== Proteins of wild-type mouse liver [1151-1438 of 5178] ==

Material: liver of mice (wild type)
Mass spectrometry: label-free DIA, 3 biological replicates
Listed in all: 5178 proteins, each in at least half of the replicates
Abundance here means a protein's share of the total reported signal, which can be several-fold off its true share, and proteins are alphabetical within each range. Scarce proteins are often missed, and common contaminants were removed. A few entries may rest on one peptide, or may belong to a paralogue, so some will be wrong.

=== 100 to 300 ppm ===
Acaca
Calu
Clpp
Crip2
Ctsa
Ddx5
Dhcr24
Fgb
Glrx3
Gnai2
Gpam
Hnrnpa1/Hnrnpa3
Hnrnpl
Hpgd
Hspa4l/Hspa4/Hsph1
Iars1
Iars2
Lamp1
Lpcat3
Lta4h
Me3
Micos13
Nfs1
Nono
Nsdhl
Osbpl1a
Ptgr2
Rab6a
Rbmxl1/Rbmx
Scd1
Tln1
Tpt1
Ufc1

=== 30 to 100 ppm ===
Abcc2
Abcc6
Abce1
Abhd11
Acad9
Acp5
Actn1/Actn2
Aimp1
Alyref
Amt
Anxa1
Aox1
Ap2a1/Ap2a2
Ap2b1
Apeh
Apex1
Apob
Arl6ip1
Arl8a/Arl8b
Arl8b
Arpc1b
Arpc3
Arpc5l
As3mt
Asah1
Asgr2
Atad1
Atg3
Atl2
Atp6v0d1
Atp6v1a
Atp6v1b2
Azgp1
Bcap31
Brix1
Bzw1
Caprin1
Cd81
Ceacam1
Cenpv
Chchd4
Cisd2
Clcc1
Cluh
Cnbp
Cnn3
Cope
Copg1
Copg2/Copg1
Copz1
Coq9
Coro1c
Cotl1
Cpne3
Cstb
Ctnna1
Ctnnd1
Ctsc
Ctsf
Ctsh
Cyp2d11
Cyp3a41a
Cyp4a10
Cyp4f3/Cyp4f14
Dazap1
Ddb1
Deptor
Dglucy
Dnajc11
Dpp3
Dynll2
Ehd4/Ehd3
Eif1a/Eif1ax
Eif3d
Eif3e
Eif3f
Eif3g
Eif3h
Eif3j1/Eif3j2
Eif3k
Eif4e
Eif4g1
Eif5
Eppk1
Erap1
Erc1
Etnppl
Eva1a
Ewsr1
Fads1
Faf2
Fahd1
Fahd2a
Farsa
Fis1
Fkbp8
Fus
G3bp1
Gfus
Ggcx
Gjb1
Glrx
Glrx5
Gmppb
Gmps
Gnai3
Gphn
Gsdmd
Gspt1
Gusb
Hars1/Hars2
Hmgb2/Hmgb1
Hnrnph2
Hrg
Hsd3b7
Hsph1
Idi1
Ifitm2/Ifitm3
Impa1
Khsrp
Kng1
Lars1
Ldah
Lgals1
Lrp1
Lyn
Macrod1
Man2a1
Mars1
Mbl1
Mcee
Mcts1
Mgll
Mix23
Mlec
Mlycd
Mrrf
Mt-Cyb
Mtatp8
Mtnd1
Mydgf
Myo1b
Naga
Napa
Nat2
Nat8f5
Naxd
Ndufs6
Nedd8
Nmt1
Nop56
Npc2
Nsfl1c
Nucb1
Nudc
Nudt19
Otub1
Pafah1b2
Paics
Pck2/Pck1
Pdlim1
Pex11a
Pfkfb1
Pgp
Pgrmc2
Pitpnb
Plg
Pmm2
Ppm1b/Ppm1a
Ppp1ca/Ppp1cb/Ppp1cc
Ppt1
Prkar2a
Prodh2
Prpf19
Psmd4
Psmd9
Ptpa
Ptpn6
Pygm
Q8WUR0 – Protein C19orf12 homolog
Qars1
Rab32
Rab9a
Rap1b
Rars1
Rbbp9
Rer1
Rmdn1
Rpl37
Rsu1
Sacm1l
Sars1
Scarb2
Scpep1
Sdhd
Sepsecs
Septin11/Septin8
Set
Sfxn2
Sfxn3
Sgpl1
Shpk
Sigmar1
Skp1
Slc25a42
Slco1a4/Slco1a1
Snrnp200
Snrpb/Snrpn
Snrpd1
Snrpd3
Snrpg
Snx2
Snx3
Soat2
Spcs3
Spta1/Sptan1
Sptbn1
Srm
Srprb
Srsf2
Ssrp1
Stbd1
Stoml2
Stt3b
Sub1
Sumo2/Sumo3
Tagln2
Tbca
Tfam
Tm9sf2
Tmco1
Tmed4
Tmem109
Tmem19
Tmem254
Tmem256
Tmem30a
Tmem97
Tra2b
Ttn
Twf1
Txn2
Txndc12
Ube2k
Uggt1
Upb1
Upf1
Uqcr11
Uqcrh
Urod
Usp14
Vps26a
Vwa5a
Yars1
Ywhaq